== Lipids and hydrophobic metabolites in blood plasma of adults with chronic kidney disease (MDRD study), late-eluting positive-mode LC-MS ==

These samples are plasma from adults with chronic kidney disease who took part in the Modification of Diet in Renal Disease (MDRD) trial. In this untargeted analysis, the more hydrophobic fraction was separated by reversed-phase chromatography and detected in positive ion mode, which captures mainly circulating lipids.

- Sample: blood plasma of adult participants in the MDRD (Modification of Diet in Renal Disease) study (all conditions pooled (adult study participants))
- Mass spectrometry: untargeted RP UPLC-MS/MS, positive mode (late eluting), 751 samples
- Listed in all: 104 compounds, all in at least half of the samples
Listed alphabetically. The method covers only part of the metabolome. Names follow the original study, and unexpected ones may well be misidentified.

- 2-Aminooctanoic acid
- alpha-Tocopherol
- Arachidonoylcholine
- Bilirubin
- Bilirubin (tentative)
- Biliverdin
- CAR 10:0
- CAR 10:1
- CAR 12:0
- CAR 14:0
- CAR 14:1 (tentative)
- CAR 16:0
- CAR 16:1 (tentative)
- CAR 18:0
- CAR 18:1
- CAR 18:2 (tentative)
- CAR 8:0
- Cer 18:0;O2/16:0
- Cer 18:1;O2/16:0
- Cholesterol
- DG 16:0_18:2 (tentative)
- DG 18:1_18:2
- Dihomo-linolenoylcholine
- Docosahexaenoylcholine
- Eicosapentaenoylcholine
- gamma-Tocopherol or beta-Tocopherol
- Heme
- HexCer 18:1;O2/16:0
- HexCer 18:1;O2/18:0
- LacCer 18:1;O2/16:0
- LPC 16:0
- LPC 16:1 (tentative)
- LPC 18:0
- LPC 18:1
- LPC 18:2
- LPC 18:3 (tentative)
- LPC 20:4 (tentative)
- LPC 24:0
- LPC P-16:0 (tentative)
- LPE 16:0
- LPE 18:0
- LPE 18:1
- LPE 18:2 (tentative)
- LPE 20:4 (tentative)
- LPE P-16:0 (tentative)
- LPE P-18:0 (tentative)
- LPE P-18:1 (tentative)
- Oleoylcholine
- Palmitoylcholine
- PC 16:0/16:0
- PC 16:0/16:1 (tentative)
- PC 16:0/18:0
- PC 16:0/18:1
- PC 16:0/18:2
- PC 16:0_20:4
- PC 16:1/18:3 (tentative)
- PC 18:0/18:1
- PC 18:0/18:2 (tentative)
- PC 18:0/20:4
- PC 18:1/18:2 (tentative)
- PC 18:2/18:2
- PC 18:2/18:3 (tentative)
- PC 18:2/20:4 (tentative)
- PC P-16:0/16:0 (tentative)
- PC P-16:0/16:1 (tentative)
- PC P-16:0/18:1 (tentative)
- PC P-16:0/18:2 (tentative)
- PC P-16:0/20:4 (tentative)
- PE 16:0/18:1
- PE 16:0/18:2
- PE 16:0/20:4 (tentative)
- PE 18:0/18:1
- PE 18:0/18:2 (tentative)
- PE 18:0/20:4
- PE 18:1/18:2 (tentative)
- PE P-16:0/18:1 (tentative)
- PE P-16:0/18:2 (tentative)
- PE P-16:0/20:4 (tentative)
- PE P-18:0/18:1
- PE P-18:0/18:2 (tentative)
- PE P-18:0/20:4 (tentative)
- Piperine
- Retinol
- SM 18:0;O2/16:0 (tentative)
- SM 18:1;O2/14:0 or SM 16:1;O2/16:0 (tentative)
- SM 18:1;O2/18:0
- SM 18:1;O2/18:1 or SM 18:2;O2/18:0
- SM 18:1;O2/22:0 (tentative)
- SM 18:1;O2/22:1 or SM 18:2;O2/22:0 or SM 16:1;O2/24:1 (tentative)
- SM 18:1;O2/24:1 or SM 18:2;O2/24:0 (tentative)
- SM 18:2;O2/16:0 or SM 18:1;O2/16:1 (tentative)
- SM 32:2;O2 (tentative)
- SM 34:1;O2
- SM 35:1;O2
- SM 38:1;O2 (tentative)
- SM 38:2;O2 (tentative)
- SM 39:1;O2 (tentative)
- SM 41:2;O2 (tentative)
- SM 42:3;O2 (tentative)
- Spermidine
- Sphinganine
- Sphinganine 1-phosphate
- Sphingosine
- Sphingosine 1-phosphate

Phosphatidylcholines, lysophosphatidylcholines, sphingomyelins, ethanolamine plasmalogens and medium- to long-chain acylcarnitines make up most of the list, matching the lipoprotein-borne lipids of plasma. Many species are tentative annotations, and some sphingomyelins could not be resolved between isomeric chain compositions. Fat-soluble vitamins such as retinol and tocopherols, and bilirubin, are also detected.